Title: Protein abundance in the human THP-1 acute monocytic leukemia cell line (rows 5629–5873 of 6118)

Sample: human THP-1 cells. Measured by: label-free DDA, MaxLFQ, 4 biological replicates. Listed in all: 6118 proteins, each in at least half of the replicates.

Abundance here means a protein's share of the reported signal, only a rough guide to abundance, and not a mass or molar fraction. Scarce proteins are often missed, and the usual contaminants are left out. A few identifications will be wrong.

TIMM10B [Q9Y5J6]: 3.9 ppm; NAGLU [P54802]: 3.9 ppm; ATL1 [Q8WXF7]: 3.9 ppm; LLGL1 [Q15334]: 3.9 ppm, detected in 3 of 4; TCF3 [P15923]: 3.9 ppm, detected in 2 of 4; SNX4 [O95219]: 3.9 ppm; PHF20 [Q9BVI0]: 3.9 ppm, detected in 3 of 4; RFXANK [O14593]: 3.9 ppm, detected in 3 of 4; TRIM32 [Q13049]: 3.9 ppm; MRM2 [Q9UI43]: 3.8 ppm, detected in 3 of 4; PGS1 [Q32NB8]: 3.8 ppm; MBIP [Q9NS73]: 3.8 ppm, detected in 3 of 4; GAN [Q9H2C0]: 3.8 ppm, detected in 3 of 4; PEDS1 [A5PLL7]: 3.8 ppm; WT1 [P19544]: 3.8 ppm, detected in 3 of 4; NAA30 [Q147X3]: 3.8 ppm, detected in 3 of 4; CHSY1 [Q86X52]: 3.8 ppm; CLN3 [Q13286]: 3.8 ppm, detected in 2 of 4.
MAD2L1BP [Q15013]: 3.8 ppm; PRDM10 [Q9NQV6]: 3.8 ppm, detected in 3 of 4; ENGASE [Q8NFI3]: 3.8 ppm; CASKIN2 [Q8WXE0]: 3.8 ppm; CARD6 [Q9BX69]: 3.8 ppm; GMPR [P36959]: 3.8 ppm, detected in 3 of 4; DPH6 [Q7L8W6]: 3.8 ppm, detected in 3 of 4; KDM1B [Q8NB78]: 3.8 ppm; SMAD5 [Q99717]: 3.8 ppm; LAMTOR4 [Q0VGL1]: 3.8 ppm, detected in 3 of 4; ZFC3H1 [O60293]: 3.8 ppm, detected in 3 of 4; RIN3 [Q8TB24]: 3.8 ppm; CARNMT1 [Q8N4J0]: 3.8 ppm; ZNF761 [Q86XN6]: 3.8 ppm, detected in 2 of 4; MYSM1 [Q5VVJ2]: 3.7 ppm, detected in 3 of 4; TBC1D4 [O60343]: 3.7 ppm, detected in 3 of 4; SLC30A6 [Q6NXT4]: 3.7 ppm, detected in 3 of 4; SIN3B [O75182]: 3.7 ppm, detected in 3 of 4.
MAPK9 [P45984]: 3.7 ppm, detected in 3 of 4; TRIM38 [O00635]: 3.7 ppm, detected in 3 of 4; ZAP70 [P43403]: 3.7 ppm, detected in 3 of 4; LSM5 [Q9Y4Y9]: 3.7 ppm, detected in 2 of 4; DNAJB14 [Q8TBM8]: 3.7 ppm; SEZ6L2 [Q6UXD5]: 3.7 ppm; ANAPC16 [Q96DE5]: 3.7 ppm, detected in 3 of 4; TWSG1 [Q9GZX9]: 3.7 ppm, detected in 3 of 4; AKAP10 [O43572]: 3.7 ppm; SLC39A6 [Q13433]: 3.7 ppm, detected in 3 of 4; SURF2 [Q15527]: 3.7 ppm; GCC1 [Q96CN9]: 3.6 ppm, detected in 2 of 4; LCMT2 [O60294]: 3.6 ppm, detected in 3 of 4; ERICH1 [Q86X53]: 3.6 ppm; ZNF668 [Q96K58]: 3.6 ppm; ALX1 [Q15699]: 3.6 ppm, detected in 3 of 4; ALKBH4 [Q9NXW9]: 3.6 ppm, detected in 3 of 4; GLTP [Q9NZD2]: 3.6 ppm.
APOO [Q9BUR5]: 3.6 ppm, detected in 3 of 4; RBFOX2/RBFOX1 [O43251]: 3.6 ppm, detected in 3 of 4; GBP1 [P32455]: 3.6 ppm, detected in 3 of 4; TRMU [O75648]: 3.6 ppm; VPS13B [Q7Z7G8]: 3.6 ppm, detected in 2 of 4; EYA3 [Q99504]: 3.6 ppm, detected in 3 of 4; RETREG2 [Q8NC44]: 3.6 ppm; TAF6L [Q9Y6J9]: 3.6 ppm, detected in 2 of 4; TRIO [O75962]: 3.6 ppm, detected in 3 of 4; CHKA [P35790]: 3.6 ppm; TUBB3 [Q13509]: 3.6 ppm, detected in 3 of 4; TNS1 [Q9HBL0]: 3.6 ppm, detected in 3 of 4; SLC35E1 [Q96K37]: 3.6 ppm; ST3GAL4 [Q11206]: 3.6 ppm, detected in 2 of 4; UBE2F [Q969M7]: 3.6 ppm, detected in 3 of 4; CABIN1 [Q9Y6J0]: 3.6 ppm, detected in 2 of 4; CASP9 [P55211]: 3.5 ppm; RAP1GAP2 [Q684P5]: 3.5 ppm.
ZFYVE16 [Q7Z3T8]: 3.5 ppm; EDRF1 [Q3B7T1]: 3.5 ppm, detected in 3 of 4; WDR7 [Q9Y4E6]: 3.5 ppm, detected in 3 of 4; TPCN1 [Q9ULQ1]: 3.5 ppm, detected in 3 of 4; INPP1 [P49441]: 3.5 ppm, detected in 2 of 4; MIB1 [Q86YT6]: 3.5 ppm, detected in 3 of 4; ADGRE2 [Q9UHX3]: 3.5 ppm; TMEM222 [Q9H0R3]: 3.5 ppm, detected in 3 of 4; CENPQ [Q7L2Z9]: 3.5 ppm, detected in 3 of 4; C1orf174 [Q8IYL3]: 3.5 ppm; KAT2A [Q92830]: 3.5 ppm, detected in 2 of 4; ITM2C [Q9NQX7]: 3.5 ppm; RASSF5 [Q8WWW0]: 3.5 ppm, detected in 3 of 4; PRMT9 [Q6P2P2]: 3.5 ppm; CENPS [Q8N2Z9]: 3.5 ppm, detected in 3 of 4; YEATS2 [Q9ULM3]: 3.5 ppm; RAB3A [P20336]: 3.4 ppm, detected in 2 of 4; ZBTB14 [O43829]: 3.4 ppm.
FRMD8 [Q9BZ67]: 3.4 ppm, detected in 3 of 4; RUNX3 [Q13761]: 3.4 ppm; FOSL2 [P15408]: 3.4 ppm; MAP1LC3B/MAP1LC3B2 [Q9GZQ8]: 3.4 ppm, detected in 3 of 4; ALG12 [Q9BV10]: 3.4 ppm, detected in 3 of 4; POLR3D [P05423]: 3.4 ppm, detected in 3 of 4; NOL4L [Q96MY1]: 3.4 ppm, detected in 3 of 4; SDR39U1 [Q9NRG7]: 3.4 ppm; CARD19 [Q96LW7]: 3.4 ppm; EXO5 [Q9H790]: 3.4 ppm, detected in 3 of 4; PNPLA2 [Q96AD5]: 3.4 ppm; CINP [Q9BW66]: 3.4 ppm, detected in 3 of 4; TRIM36 [Q9NQ86]: 3.4 ppm, detected in 3 of 4; MYO1E [Q12965]: 3.4 ppm, detected in 3 of 4; AFDN [P55196]: 3.4 ppm, detected in 3 of 4; IGFLR1 [Q9H665]: 3.4 ppm, detected in 3 of 4; LRG1 [P02750]: 3.4 ppm, detected in 3 of 4; NCAM1 [P13591]: 3.3 ppm, detected in 3 of 4.
PARP10 [Q53GL7]: 3.3 ppm, detected in 3 of 4; ZNF740 [Q8NDX6]: 3.3 ppm, detected in 3 of 4; ARHGAP19 [Q14CB8]: 3.3 ppm, detected in 3 of 4; HSP90AB4P [Q58FF6]: 3.3 ppm, detected in 2 of 4; B4GALT3 [O60512]: 3.3 ppm; UBAP1 [Q9NZ09]: 3.3 ppm; STAMBPL1 [Q96FJ0]: 3.3 ppm, detected in 2 of 4; MANEA [Q5SRI9]: 3.3 ppm; NACC2 [Q96BF6]: 3.3 ppm; HENMT1 [Q5T8I9]: 3.3 ppm; ZBTB2 [Q8N680]: 3.3 ppm; UPF3A [Q9H1J1]: 3.3 ppm, detected in 3 of 4; EXOG [Q9Y2C4]: 3.3 ppm; TMBIM1 [Q969X1]: 3.3 ppm; NAV3 [Q8IVL0]: 3.3 ppm; SPINT2 [O43291]: 3.3 ppm, detected in 3 of 4; SVBP [Q8N300]: 3.3 ppm, detected in 3 of 4; NCS1 [P62166]: 3.3 ppm, detected in 2 of 4.
MARF1 [Q9Y4F3]: 3.3 ppm; ZHX2 [Q9Y6X8]: 3.3 ppm; GTF2H4 [Q92759]: 3.3 ppm, detected in 2 of 4; MPV17 [P39210]: 3.3 ppm, detected in 2 of 4; OSBPL2 [Q9H1P3]: 3.3 ppm, detected in 3 of 4; RBIS [Q8N0T1]: 3.3 ppm, detected in 2 of 4; ZNF131 [P52739]: 3.3 ppm; PARD3 [Q8TEW0]: 3.3 ppm; TBCEL [Q5QJ74]: 3.3 ppm, detected in 2 of 4; ZNF579 [Q8NAF0]: 3.2 ppm, detected in 3 of 4; RPS19BP1 [Q86WX3]: 3.2 ppm; TAOK2 [Q9UL54]: 3.2 ppm, detected in 3 of 4; GTPBP3 [Q969Y2]: 3.2 ppm; GCHFR [P30047]: 3.2 ppm; ITGAX [P20702]: 3.2 ppm, detected in 3 of 4; PEX6 [Q13608]: 3.2 ppm, detected in 3 of 4; PDE4D [Q08499]: 3.2 ppm, detected in 2 of 4; CSF1R [P07333]: 3.2 ppm.
PIK3R2 [O00459]: 3.2 ppm, detected in 2 of 4; IL6R [P08887]: 3.2 ppm, detected in 3 of 4; KCNN4 [O15554]: 3.2 ppm, detected in 3 of 4; ERF [P50548]: 3.2 ppm, detected in 3 of 4; DERL2 [Q9GZP9]: 3.2 ppm, detected in 3 of 4; PKNOX1 [P55347]: 3.2 ppm; CLN5 [O75503]: 3.2 ppm; OSBPL11 [Q9BXB4]: 3.1 ppm, detected in 3 of 4; CDC42BPB [Q9Y5S2]: 3.1 ppm, detected in 2 of 4; SLC25A4 [P12235]: 3.1 ppm, detected in 3 of 4; CYLD [Q9NQC7]: 3.1 ppm; APOL2 [Q9BQE5]: 3.1 ppm; MRS2 [Q9HD23]: 3.1 ppm, detected in 3 of 4; CCDC50 [Q8IVM0]: 3.1 ppm, detected in 2 of 4; TRAPPC6A [O75865]: 3.1 ppm, detected in 3 of 4; YBEY [P58557]: 3.1 ppm; RETSAT [Q6NUM9]: 3.1 ppm, detected in 3 of 4; TMEM161B [Q8NDZ6]: 3.1 ppm, detected in 3 of 4.
IP6K1 [Q92551]: 3.1 ppm; ZC4H2 [Q9NQZ6]: 3.1 ppm, detected in 3 of 4; LIAT1 [Q6ZQX7]: 3.1 ppm, detected in 3 of 4; ANKRD54 [Q6NXT1]: 3 ppm, detected in 2 of 4; RNPC3 [Q96LT9]: 3 ppm, detected in 3 of 4; SPATS2 [Q86XZ4]: 3 ppm; OSGEPL1 [Q9H4B0]: 3 ppm; SIMC1 [Q8NDZ2]: 3 ppm, detected in 3 of 4; CDK11A [Q9UQ88]: 3 ppm, detected in 3 of 4; HSPG2 [P98160]: 3 ppm; JUNB [P17275]: 3 ppm, detected in 2 of 4; ABI2 [Q9NYB9]: 3 ppm, detected in 3 of 4; NOTCH2 [Q04721]: 3 ppm, detected in 3 of 4; DGUOK [Q16854]: 3 ppm, detected in 2 of 4; ZNF768 [Q9H5H4]: 3 ppm, detected in 3 of 4; CCR2 [P41597]: 3 ppm; FBXL20 [Q96IG2]: 2.9 ppm; TAF1 [P21675]: 2.9 ppm, detected in 2 of 4.
LATS1 [O95835]: 2.9 ppm, detected in 2 of 4; PARS2 [Q7L3T8]: 2.9 ppm, detected in 2 of 4; CTNNB1 [P35222]: 2.9 ppm; THAP11 [Q96EK4]: 2.9 ppm; YPEL5 [P62699]: 2.9 ppm; CRADD [P78560]: 2.9 ppm, detected in 3 of 4; FKBP7 [Q9Y680]: 2.9 ppm; FANCG [O15287]: 2.9 ppm, detected in 3 of 4; TMEM223 [A0PJW6]: 2.9 ppm, detected in 3 of 4; ATG2A [Q2TAZ0]: 2.9 ppm, detected in 2 of 4; YOD1 [Q5VVQ6]: 2.8 ppm; LRRC8A [Q8IWT6]: 2.8 ppm, detected in 3 of 4; UNC119 [Q13432]: 2.8 ppm, detected in 3 of 4; SSNA1 [O43805]: 2.8 ppm, detected in 3 of 4; MCL1 [Q07820]: 2.8 ppm; POP7 [O75817]: 2.8 ppm, detected in 2 of 4; PARL [Q9H300]: 2.8 ppm, detected in 2 of 4; FANCA [O15360]: 2.8 ppm.
NEDD1 [Q8NHV4]: 2.8 ppm, detected in 2 of 4; DOT1L [Q8TEK3]: 2.8 ppm, detected in 2 of 4; DDX60 [Q8IY21]: 2.8 ppm, detected in 3 of 4; STK11 [Q15831]: 2.8 ppm, detected in 3 of 4; RMI1 [Q9H9A7]: 2.8 ppm, detected in 3 of 4; SLC30A5 [Q8TAD4]: 2.8 ppm; HAUS2 [Q9NVX0]: 2.8 ppm, detected in 3 of 4; ALKBH3 [Q96Q83]: 2.8 ppm, detected in 3 of 4; RIOK3 [O14730]: 2.8 ppm; MPP7 [Q5T2T1]: 2.7 ppm, detected in 2 of 4; FBXO28 [Q9NVF7]: 2.7 ppm; PUSL1 [Q8N0Z8]: 2.7 ppm, detected in 3 of 4; RRAS [P10301]: 2.7 ppm, detected in 3 of 4; CHAC2 [Q8WUX2]: 2.7 ppm, detected in 2 of 4; DYM [Q7RTS9]: 2.7 ppm, detected in 2 of 4; USP37 [Q86T82]: 2.7 ppm, detected in 2 of 4; AMD1 [P17707]: 2.7 ppm; DTX2 [Q86UW9]: 2.7 ppm, detected in 3 of 4.
RPS6KA5 [O75582]: 2.7 ppm, detected in 3 of 4; THEM4 [Q5T1C6]: 2.7 ppm, detected in 3 of 4; MRPS21 [P82921]: 2.7 ppm; OCRL [Q01968]: 2.7 ppm, detected in 3 of 4; ADNP2 [Q6IQ32]: 2.7 ppm; MRTFB [Q9ULH7]: 2.7 ppm, detected in 3 of 4; GGT7 [Q9UJ14]: 2.7 ppm; ZBED4 [O75132]: 2.7 ppm; PACS1 [Q6VY07]: 2.7 ppm, detected in 3 of 4; ZNF48 [Q96MX3]: 2.7 ppm, detected in 2 of 4; ZBTB33 [Q86T24]: 2.7 ppm, detected in 3 of 4; SMG5 [Q9UPR3]: 2.7 ppm; RRAS2 [P62070]: 2.7 ppm, detected in 3 of 4; UEVLD [Q8IX04]: 2.6 ppm; WASF1 [Q92558]: 2.6 ppm, detected in 2 of 4; SLC9A1 [P19634]: 2.6 ppm, detected in 3 of 4; MATK [P42679]: 2.6 ppm, detected in 2 of 4; LRR1 [Q96L50]: 2.6 ppm.
SAC3D1 [A6NKF1]: 2.6 ppm, detected in 3 of 4; SLC12A7 [Q9Y666]: 2.6 ppm, detected in 3 of 4; MT-ND1 [P03886]: 2.6 ppm, detected in 2 of 4; AGTPBP1 [Q9UPW5]: 2.6 ppm, detected in 3 of 4; DCAF16 [Q9NXF7]: 2.6 ppm, detected in 3 of 4; AMDHD2 [Q9Y303]: 2.6 ppm; GGCX [P38435]: 2.6 ppm; TENT2 [Q6PIY7]: 2.6 ppm; ZYG11B [Q9C0D3]: 2.6 ppm; INPP5A [Q14642]: 2.6 ppm, detected in 3 of 4; CASP6 [P55212]: 2.6 ppm, detected in 2 of 4.